Probable ATP synthase 24 kDa subunit, mitochondrial (At2g21870) in Arabidopsis thaliana

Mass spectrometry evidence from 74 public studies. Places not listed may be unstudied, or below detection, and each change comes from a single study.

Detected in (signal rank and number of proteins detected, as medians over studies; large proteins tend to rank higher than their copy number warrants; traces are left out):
leaf trichomes | #59 of 940 (1 study)
cultured cells | #160 of 3500 (3 studies, 100 to 620)
cell suspension culture | #190 of 4800 (1 study)
mature pollen | #180 of 3700 (1 study)
leaf epidermis | #210 of 3700 (1 study)
leaf epidermis (Arabidopsis thaliana with Fusarium graminearum) | #220 of 3600 (1 study)
root | #360 of 5700 (6 studies, 26 to 670)
seedling | #390 of 3800 (21 studies, middle half 210 to 660)
leaf | #320 of 2500 (15 studies, middle half 250 to 470)
rosette | #500 of 3800 (3 studies, 370 to 930)
shoot | #560 of 4400 (5 studies, 69 to 1000)
whole plant | #670 of 4600 (5 studies, 78 to 1000)
embryo | #440 of 1900 (1 study)
dry seed | #920 of 2800 (1 study)
seed | #990 of 1400 (3 studies, 180 to 1300)
seedling (Arabidopsis thaliana with Actinacidiphila cocklensis) | #1300 of 2400 (1 study)
seedling (Arabidopsis thaliana with Actinacidiphila bryophytorum) | #1300 of 2400 (1 study)

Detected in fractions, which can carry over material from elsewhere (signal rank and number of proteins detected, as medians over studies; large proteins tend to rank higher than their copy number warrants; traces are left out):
pollen, mitochondria | #9 of 880 (1 study)
root, plasma membrane | #22 of 4800 (1 study)
chloroplasts | #100 of 3700 (1 study)
leaf, membranes | #110 of 2600 (1 study)
hypocotyl, membranes | #75 of 910 (1 study)
leaf, soluble fraction | #220 of 2000 (2 studies, 190 to 250)
leaf, cell wall | #320 of 2300 (1 study)
leaf, thylakoid membranes | #290 of 1500 (2 studies, 280 to 300)
inflorescence, nuclei-enriched extract | #430 of 3200 (1 study)
seed, polysomes | #660 of 5300 (1 study)
seed, monosomes | #790 of 6300 (1 study)
shoot, thylakoids | #560 of 2600 (1 study)
cell suspension culture, soluble fraction | #1100 of 6000 (1 study)

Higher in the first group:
seeds of Arabidopsis thaliana Col-0; 48 h vs 26 h after imbibition: 3.4× (n=3)
seeds of Arabidopsis thaliana accession Col-0; imbibed (48 h) vs freshly harvested seeds, polysomal fraction: 4.7× (n=3)
seedlings of Arabidopsis thaliana Col-0; 150 mM NaCl for 2 days vs untreated, in Col-0: 1.6× (n=3)
6-day-old Arabidopsis thaliana Col-0 seedlings; lincomycin vs untreated, in Col-0: 1.8× (n=3)
6-day-old Arabidopsis thaliana gun1-102 mutant seedlings; lincomycin vs untreated, in gun1-102 mutant: 1.9× (n=3)

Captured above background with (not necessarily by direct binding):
streptavidin pull-downs of mitochondria from Arabidopsis thaliana root cell cultures; MTF BirA mitochondrial pull-down vs wild-type control pull-down: 2.1× (n=3)